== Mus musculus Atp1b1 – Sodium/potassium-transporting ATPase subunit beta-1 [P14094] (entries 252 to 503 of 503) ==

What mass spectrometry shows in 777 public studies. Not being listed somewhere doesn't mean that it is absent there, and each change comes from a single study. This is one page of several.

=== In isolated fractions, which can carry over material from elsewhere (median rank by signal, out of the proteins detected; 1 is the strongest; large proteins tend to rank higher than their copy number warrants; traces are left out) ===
* brain and spinal cord, myelin	no. 3 of 4400 (1 study)
* hippocampus, synaptic membranes	no. 3 of 2900 (1 study)
* brain, extracellular vesicles	no. 3 of 1300 (5 studies, 1 to 130)
* striatum, extracellular vesicles	no. 3 of 790 (1 study)
* cerebellum, synaptic membranes	no. 6 of 3000 (1 study)
* hippocampus, synaptosomes	no. 9 of 3900 (6 studies, 3 to 140)
* hippocampus, P2 membrane fraction	no. 8 of 2900 (1 study)
* inferior colliculus, synaptosome-enriched P2 fraction	no. 11 of 4700 (1 study)
* brain, synaptosomes	no. 9 of 1800 (1 study)
* cerebral cortex, synaptosomes	no. 18 of 6400 (2 studies, 6 to 31)
* prefrontal cortex, synaptic membranes	no. 14 of 3100 (1 study)
* hippocampus, autophagic vesicles	no. 15 of 1800 (1 study)
* striatum synaptosomes, synaptosomes	no. 18 of 2500 (1 study)
* cortical neuron soma, soma	no. 29 of 5800 (1 study)
* brain, myelin	no. 10 of 640 (5 studies, 8 to 11)
* cerebral cortex, cytosol	no. 36 of 8200 (1 study)
* cortical neuron neurites, neurites	no. 34 of 4500 (1 study)
* synaptosomes	no. 25 of 2300 (2 studies, 21 to 29)
* hippocampus, cytosol	no. 46 of 7800 (1 study)
* striatum, synaptic membranes	no. 27 of 2700 (2 studies, 12 to 42)
* retina, membranes	no. 29 of 2600 (2 studies, 19 to 39)
* embryonic fibroblasts, cell surface	no. 15 of 570 (1 study)
* brain, synaptoneurosomes	no. 46 of 4300 (1 study)
* striatum, synaptosomes	no. 48 of 4300 (2 studies, 30 to 66)
* cerebral cortex, synaptic membranes	no. 25 of 1100 (1 study)
* brain, mitochondria	no. 37 of 2400 (3 studies, 25 to 46)
* cortical neurons, membranes	no. 34 of 1900 (1 study)
* sciatic nerve, myelin	no. 26 of 1000 (1 study)
* forebrain, integral membranes	no. 38 of 1900 (1 study)
* cerebral cortex, synaptoneurosomes	no. 65 of 5500 (2 studies, 19 to 110)
* intestinal organoids, mitochondria	no. 46 of 2700 (1 study)
* brain microvessels, microvascular fragments	no. 91 of 9100 (1 study)
* spinal cord, insoluble fraction	no. 67 of 3800 (1 study)
* kidney, integral membranes	no. 46 of 1700 (1 study)
* brain, amyloid plaques	no. 28 of 610 (1 study)
* pancreatic cancer cells, cell surface	no. 30 of 590 (1 study)
* embryonic stem cells, cell surface	no. 41 of 1000 (1 study)
* intestine, integral membranes	no. 59 of 1900 (1 study)
* brain, membranes	no. 82 of 3700 (4 studies, 11 to 100)
* hippocampus, FACS-sorted mossy fiber synaptosomes	no. 70 of 2400 (1 study)
* hippocampus, plaque penumbra 2	no. 31 of 440 (1 study)
* brain, RNA-bound proteins (XRNAX)	no. 39 of 670 (1 study)
* cerebellar neurons, axons	no. 52 of 1100 (1 study)
* cortical neurons, axons	no. 57 of 1100 (1 study)
* induced regulatory T cells, cell surface	no. 84 of 2400 (1 study)
* striatum, crude synaptosomes	no. 52 of 830 (1 study)
* brain, synaptic vesicles	no. 110 of 3100 (1 study)
* GT1-7 cells, light organelle pellet	no. 120 of 3500 (1 study)
* hippocampus, plaque penumbra 1	no. 39 of 360 (1 study)
* kidney, nuclear extract	no. 200 of 7200 (1 study)
* kidney tubular epithelial cells, mitochondria	no. 92 of 1400 (1 study)
* striatum, synaptic mitochondria	no. 100 of 1000 (1 study)
* kidney, extracted fraction	no. 170 of 2300 (1 study)
* brain, mitochondrial-derived vesicles	no. 68 of 330 (1 study)
* heart, membranes	no. 250 of 3800 (2 studies, 170 to 320)
* heart, integral membranes	no. 140 of 1100 (1 study)
* dental epithelium, cytoplasm	no. 120 of 790 (1 study)
* GT1-7 cells, mitochondria	no. 270 of 3400 (1 study)
* heart, amyloid fibrils	no. 82 of 310 (1 study)
* testis, extracellular vesicles	no. 110 of 500 (1 study)
* HCA1 hepatocellular carcinoma cells, extracellular vesicles	no. 120 of 560 (1 study)
* dental epithelium, nucleus	no. 250 of 2000 (1 study)
* heart, mitochondria	no. 230 of 1400 (7 studies, 110 to 330)
* heart left ventricle, soluble fraction	no. 390 of 3800 (1 study)
* iKras PDAC cells, RNA-bound proteins (OOPS interface)	no. 290 of 2200 (1 study)
* skeletal muscle, integral membranes	no. 220 of 1100 (1 study)
* skeletal muscle, soluble fraction	no. 370 of 3100 (1 study)
* kidney, mitochondria	no. 280 of 1600 (1 study)
* lung, extracellular vesicles	no. 390 of 2600 (1 study)
* frontal cortex, synaptosomes	no. 420 of 3000 (1 study)
* prostate dorsolateral lobe, extracellular matrix	no. 280 of 1200 (1 study)
* bone marrow, membranes	no. 800 of 8500 (1 study)
* MIN6 cells, extracellular vesicles	no. 280 of 1100 (1 study)
* brown adipose tissue, mitochondria	no. 590 of 4300 (1 study)
* brain, nucleus	no. 500 of 3100 (1 study)
* liver, membranes	no. 530 of 3500 (1 study)
* primary hepatocytes, insoluble fraction	no. 460 of 2200 (1 study)
* liver, cytoplasm	no. 850 of 6600 (1 study)
* cerebral cortex, synaptic fraction	no. 460 of 1700 (1 study)
* liver, mitochondria	no. 540 of 2300 (2 studies, 460 to 630)
* primary hepatocytes, culture medium	no. 630 of 2900 (1 study)
* lung, integral membranes	no. 560 of 2200 (1 study)
* lung, nuclear extract	no. 1100 of 7400 (1 study)
* C2C12 cells, cytoplasm	no. 1100 of 6900 (1 study)
* hepatic stellate cells, membranes	no. 830 of 3900 (1 study)
* heart, decellularized extracellular matrix	no. 700 of 2600 (1 study)
* gastrocnemius muscle, soluble fraction	no. 940 of 4300 (1 study)
* stem cells, chromatin	no. 1200 of 4300 (1 study)
* pancreas, soluble fraction	no. 1100 of 4000 (1 study)
* brain endothelial cells, extracellular vesicles	no. 1300 of 4900 (1 study)
* liver, nuclear extract	no. 1600 of 6500 (1 study)

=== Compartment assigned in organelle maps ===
* plasma membrane	cortical neurons, kidney, liver, tibialis anterior muscle, E14TG2a cells

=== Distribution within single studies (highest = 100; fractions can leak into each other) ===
* left ventricle 100, right ventricle 91, left atrium 60, right atrium 48
* telencephalon 100, kidney 66, cerebellum 63, heart 34, down to spleen 20
* brain 100, kidney 85, liver 9
* intestinal villus 100, intestinal crypt (Paneth cell-enriched) 31, intestinal smooth muscle 13
* kidney 100, lung 12, thymus 1, spleen 1
* blastocyst 100, MII oocytes 34, late 2-cell embryo 32, late 1-cell embryo 31, down to morula 26
* muscle-tendon junction 100, skeletal muscle 92, tendon 26
* microglia 100, cultured microglia 25
* brain 100, kidney 66, liver 28
* brain 100, kidney 33, large intestine 23, heart 17, down to bone marrow 1
* dorsal spinal cord 100, sciatic nerve 52, dorsal root ganglion 46, paw skin 25
* fractions of neural stem cells: nucleus 100, whole 51, cytosol 34
* fractions of 4T1 cells: motile vesicles 100, 2800 g pellet 38, blebbisomes 33, large extracellular vesicles 22, down to small extracellular vesicles 8

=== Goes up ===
* primary B cells from mouse lymph nodes; MYCi361 vs untreated, both activated: 2× (n=3)
* splenic CD23+ B cells from mice, purified and stimulated in vitro; TLR9 ligand added vs none, in wild-type B cells stimulated with anti-IgM and anti-CD40: 3.1× (n=4)
* splenic CD23+ B cells from mice, purified and stimulated in vitro; TLR9 ligand added vs none, in Rock1 knockout B cells stimulated with anti-IgM and anti-CD40: 3.3× (n=4)
* biceps femoris muscle of young mice; voluntary wheel running vs sedentary, male mice at ZT4: 1.5× (n=3)
* biceps femoris muscle of young mice; voluntary wheel running vs sedentary, female mice at ZT4: 1.8× (n=3)
* biceps femoris muscle of young mice; voluntary wheel running vs sedentary, female mice at ZT16: 1.8× (n=3)
* blastocysts from C57BL/6J female x PWK/PhJ male mice, cultured in vitro from 8-cell embryos vs full-grown oocytes of C57BL/6J female mice; blastocyst vs full-grown oocyte: 4.5× (n=2)
* cortex and hippocampus of mouse brain; Lamp2a knockout vs wild type: 1.5× (n=3)
* brain of C57BL/6J mice; 4 weeks vs 1 week of age: 3.7× (n=9)
* primary CD4+ T cells from mice transduced with a Foxk1 vector vs primary CD4+ T cells from mice transduced with an empty vector; FOXK1 overexpression vs empty vector, non-stimulated: 3.3× (n=4)
* primary CD4+ T cells from mice transduced with a Foxk1 vector vs primary CD4+ T cells from mice transduced with an empty vector; FOXK1 overexpression vs empty vector, both activated with CD3/CD28 for 24 h: 2.8× (n=4)
* primary CD4+ T cells from mice transduced with a Foxk1 vector vs primary CD4+ T cells from mice transduced with an empty vector; FOXK1 overexpression vs empty vector, both activated with CD3/CD28 for 48 h: 2.4× (n=4)
* mouse embryonic fibroblasts and early iPSC colonies during reprogramming with Yamanaka factors; CYLD-deficient vs wild-type, day 3 of reprogramming: 1.7× (n=3)
* mouse embryonic fibroblasts and early iPSC colonies during reprogramming with Yamanaka factors; CYLD-deficient vs wild-type, day 4 of reprogramming: 2× (n=3)
* TRF2ts Trf2-/-;p53-/- mouse embryonic fibroblasts; LB100 vs control shRNA without drug, both after 3 h telomere uncapping at 37 °C: 2× (n=3)
* 46C mouse embryonic stem cells; 2i + LIF medium vs serum + LIF medium: 1.8× (n=2)
* mouse EPP2 pancreatic cancer cells with doxycycline-induced Cas9; Ctu1 knockout vs control, both with 50 nM rapamycin: 1.9× (n=5)
* mouse EPP2 pancreatic cancer cells with doxycycline-induced Cas9; Elp3 knockout vs control, both with 50 nM rapamycin: 2× (n=5)
* ultrapure mitochondria isolated from hearts of 17-week-old mice; Ssbp1 knockout vs control: 1.3× (n=5)
* mini-gut organoids grown from mouse Lgr5+ intestinal stem cells in Matrigel; differentiated enterocyte-like state (Wnt inhibition with IWP-2) vs crypt-like state (Wnt stimulation with CHIR99021): 1.9× (n=3)
* mini-gut organoids grown in Matrigel from mouse Lgr5+ intestinal stem cells; differentiated (Wnt inhibition, IWP-2) vs crypt-like (Wnt stimulation, CHIR99021): 1.9× (n=3)
* kidney of C57BL/6J mice; 4 weeks vs 1 week of age: 4.6× (n=10)
* whole lenses of postnatal day 1 C57BL/6J mice; K6W-Ub transgenic vs wild type, at postnatal day 1: 1.5× (n=3)
* whole lenses of postnatal day 30 C57BL/6J mice vs whole lenses of postnatal day 1 C57BL/6J mice; postnatal day 30 vs postnatal day 1, wild type: 1.8× (n=3)
* Lin-negative leukemia stem cells sorted from spleens of leukemic mice; Slc6a6 (TauT) knockout vs wild type: 6.9× (n=5)
* liver of mice; long-acting glucagon analogue vs vehicle, chow diet: 2.2× (n=4)
* lungs of adult mice with doxycycline-inducible Nedd4-2 deletion in lung epithelial cells and littermate controls; Nedd4-2 conditional knockout vs control, both on vehicle food: 2.1× (n=8)
* mouse lung tumor-derived cells expressing Eml4-Alk variant 1; lorlatinib vs DMSO: 2.2× (n=4)
* mouse embryonic fibroblast (MEF) cells; osmotic stress (sucrose 450 mosm/L, 24 h) vs control medium, both mock transfected: 4.7× (n=5)
* mouse embryonic fibroblast (MEF) cells; osmotic stress (sucrose 450 mosm/L, 24 h) vs control medium, both Bpgm knockdown: 4.3× (n=5)
* neocortex lysate of CD-1 mice; E15.5 vs E14: 7.6× (n=3)
* neocortex lysate of CD-1 mice; P0 vs E17: 4.6× (n=3)
* polysome fraction from neocortex of CD-1 mice; E17 vs E15.5: 2× (n=3)
* primary hepatocytes isolated from liver of adult male C57BL/6NTac mice and 2D-cultured vs liver of adult male C57BL/6NTac mice; 24 h 2D culture of primary hepatocytes vs whole liver: 2.1× (n=8)
* quadriceps muscle of young mice; voluntary wheel running vs sedentary, female mice at ZT16: 1.7× (n=3)
* laser-microdissected type I fibers of soleus and tibialis anterior muscle from mice; homozygous R349P desmin knock-in vs wild type, type I fibers: 2.1× (n=3)
* back skin of mice; old vs young: 1.6× (n=4)
* spleen of C57BL/6J mice; 4 weeks vs 1 week of age: 2× (n=10)
* murine T cells; hypoxia vs normoxia, wild type: quantified only in WT hypoxia (n=4)
* testis of six-week-old male C57 mice; NHWD870 (4 mg/kg, 3 weeks) vs untreated: 1.3× (n=3)
* in vitro polarised CD4+ T cells from spleen and lymph nodes of mice; HDAC1 knockout vs wild type, under classical Th2 polarisation: 1.5× (n=4)

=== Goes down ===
* primary B cells from mouse lymph nodes; activated vs naive: 2.5× (n=3)
* B cells purified from lymph nodes of adult C57BL/6 mice; anti-CD40 + IL-4 (40 h) vs naive: 1.9× (n=3)
* B cells purified from lymph nodes of adult C57BL/6 mice; anti-IgM + anti-CD40 (40 h) vs naive: 2.7× (n=3)
* B cells purified from lymph nodes of adult C57BL/6 mice; anti-IgM + anti-CD40 + IL-4 (40 h) vs naive: 1.9× (n=3)
* B cells purified from lymph nodes of adult C57BL/6 mice; anti-IgM + IL-4 (40 h) vs naive: 1.8× (n=3)
* flow-sorted bone marrow neutrophils of adult mice; Candida albicans infection (5 days) vs PBS injection: 1.8× (n=3)
* primary CD4+ T cells from mice transduced with an empty vector; CD3/CD28 activation for 48 h vs non-stimulated, empty vector: 1.6× (n=4)
* CD8 T cells from spleen of mice; Ant2 knockout vs wild type: quantified only in Wild type (n=5)
* CD8+ T cells from wild-type mice; CD3/CD28 stimulation for 48 h vs not stimulated, Foxk1 knockout: 1.6× (n=4)
* colon of adult C57BL/6 mice; DSS-induced colitis vs healthy control: 1.5× (n=2)
* decellularized extracellular matrix of colon from mice; DSS colitis day 10 vs healthy: 4.2× (n=5)
* EpCAM+ colonic epithelial cells sorted from distal colon of C57BL/6 mice; wild-type C. rodentium-attached cells (6 dpi) vs uninfected: 1.5× (n=3)
* EpCAM+ colonic epithelial cells sorted from distal colon of C57BL/6 mice; CRM12 C. rodentium-attached cells (6 dpi) vs uninfected: 1.3× (n=3)
* cultured mouse cells with mutant ZNG1 vs cultured mouse cells with wild-type ZNG1; ZNG1 mutant vs wild type, both with Beng50: 2× (n=4)
* duodenum of adult MCPT5Cre x ST2f/f mast cell ST2 conditional knockout mice; Hpb infection (day 14) vs naive, in mast cell ST2 cKO mice: 1.8× (n=4)
* mouse embryonic fibroblasts and early iPSC colonies during reprogramming with Yamanaka factors; day 3 vs day 0 of reprogramming, wild-type: 5.7× (n=3)
* mouse embryonic fibroblasts and early iPSC colonies during reprogramming with Yamanaka factors; day 3 vs day 0 of reprogramming, CYLD-deficient: 4× (n=3)
* mouse embryonic stem cells (E14TG2a) differentiated towards epiblast-like cells; 48 h of epiblast-like cell induction vs untreated: 2.5× (n=4)
* mouse embryonic stem cells (E14TG2a) differentiated towards epiblast-like cells; 72 h of epiblast-like cell induction vs untreated: 3.1× (n=4)
* mouse E14Tg2a embryonic stem cells; serum/LIF steady state vs 2iL ground state: 1.8× (n=3)
* mouse E14Tg2a embryonic stem cells; 2iL to serum/LIF for 7 days vs 2iL: 1.5× (n=3)
* mouse E14Tg2a embryonic stem cells; CHIR99021 only (PD0325901 withdrawn) for 3 days vs 2iL: 2× (n=3)
* female 1.8 XX mouse embryonic stem cells; XO vs XX wild type: 1.6× (n=6)
* epiblast-like cells differentiated for 48 h from mouse J1 embryonic stem cells vs naive mouse J1 embryonic stem cells cultured in 2i/LIF; epiblast-like cells (48 h differentiation) vs naive embryonic stem cells, both wild type: 1.9× (n=3)
* mouse EPP2 pancreatic cancer cells with doxycycline-induced Cas9; 50 nM rapamycin (40 h) vs DMSO in control cells: 2.1× (n=5)
* mouse embryonic stem cell-derived gastruloids; 48 h vs 0 h: 1.7× (n=3)
* mouse embryonic stem cell-derived gastruloids; 72 h vs 0 h: 2.1× (n=3)
* mouse embryonic stem cell-derived gastruloids; 96 h vs 0 h: 2.8× (n=3)
* mouse embryonic stem cell-derived gastruloids; 120 h vs 0 h: 4.6× (n=3)
* medium conditioned for 24 h by gonadal white adipose tissue adipocytes from high-fat-diet-fed mice; medium from Atg7 knockout adipocytes vs medium from wild type adipocytes, both on high-fat diet: 1.6× (n=4)
* hearts of 26-day-old Bud23 fl/fl mice; Bud23 knockout (Mck-Cre) vs Cre-negative littermate control: 1.6× (n=3)
* heart of young mice; cardiac-specific Cox10 knockout vs wild type: 1.4× (n=5)
* NP-40 soluble fraction of left ventricles of 14-17 week old mice; Rbm20 P635L knock-in vs wild type: 1.4× (n=6)
* NP-40 soluble fraction of left ventricles of 14-17 week old mice; Rbm20 R636Q knock-in vs wild type: 1.4× (n=6)
* mouse iKras pancreatic ductal adenocarcinoma cells; Kras G12D induction (doxycycline 24 h) vs uninduced: 1.8× (n=2)
* intestinal epithelial cells isolated from the colon of mice; wild-type Citrobacter rodentium infection vs uninfected: 1.5× (n=2)
* kidney of adult mice; unilateral ureteral obstruction vs sham operation: 5.8× (n=5)
* kidney of mice with hepatocyte-specific Uox deletion and control mice; liver-specific Uox knockout vs control: 1.6× (n=6)
* mitochondria isolated from liver of adult C3H/HeJ mice; DEN-induced tumor vs saline-treated liver: 2.5× (n=8)
* mitochondria isolated from liver of adult C3H/HeJ mice; DEN-induced tumor vs nontumor tissue of DEN-treated mice: 1.9× (n=9)
* livers of adult female mice after 24 h fasting; hepatocyte Tsc1 knockout vs wild type: 1.3× (n=4)
* livers of adult female mice after 24 h fasting; hepatocyte Tsc1 knockout with RagA GTP vs wild type: 1.5× (n=4)
* liver of adult male B6129SF1/J mice; Western diet with sugar water vs low-fat control diet: 3.4× (n=10)
* cytoplasmic fraction of livers from 3-month-old C57BL/6 mice; hepatocyte-specific Atg7 knockout vs control: 1.6×
* lungs of adult mice with doxycycline-inducible Nedd4-2 deletion in lung epithelial cells and littermate controls; pirfenidone vs vehicle in Nedd4-2 conditional knockout mice: 1.5× (n=8)
* cultured primary mouse mast cells; IL-4 and IL-33 vs untreated: 1.9× (n=4)
* oocytes isolated from mouse ovaries; postnatal day 5 vs day 2: 2.1× (n=6)
* sciatic nerve of 4-week-old male mice; spared nerve injury vs sham surgery, 14 days after: 1.5× (n=6)
* sorted male germ cells from mouse testis; zygotene vs leptotene spermatocytes: 2.4× (n=3)

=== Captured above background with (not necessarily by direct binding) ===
* streptavidin pull-downs of biotinylated proteins from isolated cortical blood vessels of adult mice with astrocyte-specific AAV expression; astrocyte TurboID endfoot pull-down vs tdTomato control pull-down, both PBS-injected: 2.3× (n=3)
* streptavidin pull-downs of biotinylated proteins from isolated cortical blood vessels of adult mice with astrocyte-specific AAV expression; astrocyte TurboID endfoot pull-down vs tdTomato control pull-down, both LPS-injected: 2.5× (n=3)
* RNA-bound peptides from brain cells of 12-week-old wild-type and R6/2 Huntington's disease model mice; UV cross-linked vs non-cross-linked, wild type: 2.4× (n=5)
* pull-downs with anti-gephyrin or control binders from cortex and hippocampus lysates of adult C57BL/6J mice vs pull-downs with control IgG from cortex and hippocampus lysates of adult C57BL/6J mice; anti-gephyrin antibody 3B11 pull-down vs control IgG pull-down: quantified only in 3B11 antibody (n=3, technical repeats)
* anti-Caveolin3 pull-downs from mouse cardiomyocyte cell culture vs anti-IgG pull-downs from mouse cardiomyocyte cell culture; Caveolin3 pull-down vs IgG control: 12× (n=6)
* streptavidin pull-downs of biotin-tagged proteins from OT-1 CD8+ T cells on DNA tension probe surfaces presenting pMHC N4; lock-HRP conjugate vs unlinked lock and HRP mixture, on pMHC N4 probes: 3× (n=3)
* anti-14-3-3θ pull-downs from cortex of 3-month-old mice vs rabbit IgG control pull-downs from cortex of 3-month-old mice; anti-14-3-3θ pull-down vs rabbit IgG pull-down in Cre control mice: 5.5× (n=12)
* anti-GluA1 pull-downs from hippocampal crude synaptosomes of mice; anti-GluA1 pull-down in wild type vs anti-GluA1 pull-down in Gria1 knockout: 8.2× (n=3)
* streptavidin pull-downs of mitochondrial proximity-labeled proteins from dissociated kidney cells of healthy C57BL/6 mice; photocatalyst CAT-S labeling vs no-catalyst control: 2.8× (n=3)
* chromatin immunoprecipitates from formaldehyde-crosslinked lung of C57BL/6N mice; BMAL1 pull-down vs IgG control, ZT4: 2.4× (n=3)
* sciatic nerve axoplasm of mice, pulled down with biotinylated RNA; B2 SINE 5' fragment RNA pull-down vs biotin-only pull-down: 3.1× (n=3)
* sciatic nerve axoplasm of mice, pulled down with biotinylated RNA; B2 SINE 3' fragment RNA pull-down vs biotin-only pull-down: 2.9× (n=3)

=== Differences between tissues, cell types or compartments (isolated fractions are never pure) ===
* extracellular vesicles from mouse 4T1 breast cancer cells; MoVes vs small EVs: 14× higher (n=3)
* extracellular vesicles from mouse 4T1 breast cancer cells; MoVes vs large EVs: 3.9× higher (n=3)
* Mus musculus; abscess interface vs cortex, 10 days post infection: 89× lower (n=2)
* Mus musculus brain; pericentric heterochromatin vs whole nuclei, brain: 18× lower (n=3)
* Mus musculus; brain capillary fraction vs whole brain lysate: 12× lower (n=4)
* Mus musculus; isolated brain endothelial cells vs full brain tissue: 3.9× lower (n=4)
* Salmonella-infected cecal mucosa of adult C57BL/6 mice, laser-capture microdissected, day 3 after infection; FnBPA5-positive vs FnBPA5-negative regions: 3.6× lower (n=4)
* Mus musculus; cTECs vs mTECs: 1.8× lower (n=3)
* Mus musculus; dorsal spinal cord vs dorsal root ganglia: 2.1× higher (n=6)
* Mus musculus; cranial vs spinal motor neurons, both untreated at 0 h: 1.6× higher (n=2)
* FACS-sorted cells from mouse embryonic stem cell-derived gastruloids; BFP-positive vs reporter-negative cells: 4.3× higher (n=3)
* FACS-sorted cells from mouse embryonic stem cell-derived gastruloids; RFP-positive vs reporter-negative cells: 1.5× higher (n=3)
* laser-capture microdissected regions of mouse small intestine; crypt region (Paneth cell-enriched) vs villi: 2.7× lower (n=3)
* laser-capture microdissected regions of mouse small intestine; crypt region (Paneth cell-enriched) vs smooth muscle: 2.5× higher (n=3)
* Mus musculus; villi vs crypts, both pair-fed: 2.5× higher (n=7)
* Mus musculus; kidney vs brain: 1.5× lower (n=2)
* Mus musculus nuclear extract; kidney vs liver, ZT4: 11× higher (n=3)
* Mus musculus nuclear extract; kidney vs liver, ZT7: 9.1× higher (n=3)
* Mus musculus nuclear extract; kidney vs liver, ZT10: 8.7× higher (n=3)
* Mus musculus; abscess vs cortex, 4 days post infection: 32× lower (n=3)
* Mus musculus; abscess vs cortex, 10 days post infection: 56× lower (n=2)
* heart tissue of mice; left atrium vs left ventricle: 1.7× lower (n=3)
* hepatocytes sorted by CD73 and E-cadherin from mouse liver; lobule layer 8 vs lobule layer 1: 1.8× higher (n=5)
* Mus musculus; liver vs kidney: 3× lower (n=4)
* Mus musculus; liver vs brain: 12× lower (n=2)
* Mus musculus; liver vs brain: 3.6× lower (n=2)
* Mus musculus; lung vs kidney: 9.2× lower (n=3)
* Mus musculus nuclear extract; lung vs liver, ZT7: 1.9× higher (n=3)
* mouse neural stem cells; nucleus vs whole cell input: 1.8× higher (n=4)
* mouse neural stem cells; nucleus vs cytosol: 2.3× higher (n=4)
* Mus musculus; pDC vs cDC2: 5.6× higher (n=4)
* heart tissue of mice; right atrium vs right ventricle: 1.8× lower (n=3)
* myosin-heavy-chain-immunolabeled, laser-microdissected skeletal muscle fibers from soleus and tibialis anterior of wild-type mice; type IIb vs type I fibers: 2.4× lower (n=15)
* myosin-heavy-chain-immunolabeled, laser-microdissected skeletal muscle fibers from soleus and tibialis anterior of wild-type mice; type IIx vs type I fibers: 1.6× lower (n=13)
* myosin-heavy-chain-immunolabeled, laser-microdissected skeletal muscle fibers from soleus and tibialis anterior of wild-type mice; type IIx vs type IIb fibers: 1.6× higher (n=13)
* Mus musculus; epithelial cell-enriched fraction vs whole jejunum tissue: 2.4× higher (n=9)
* Mus musculus; somites vs anterior PSM at timepoint 2: 1.6× lower (n=4)
* Mus musculus T-cell blasts; TIS vs parental cell lysate: 11× higher (n=3)
* Mus musculus T-cell blasts; exosomes vs parental cell lysate: 12× higher (n=3)
* Mus musculus T-cell blasts; TIS vs parental cell lysate: 16× higher (n=3)
* Mus musculus T-cell blasts; exosomes vs parental cell lysate: 6.8× higher (n=3)
* Mus musculus; telencephalon vs cerebellum: 1.6× higher (n=4)
* soleus muscle of mice, dissected into parts; tendon vs central muscle: 3.5× lower (n=4)
* soleus muscle of mice, dissected into parts; tendon vs muscle-tendon junction: 3.8× lower (n=4)
* Mus musculus; thymus vs spleen: 5.4× higher (n=3)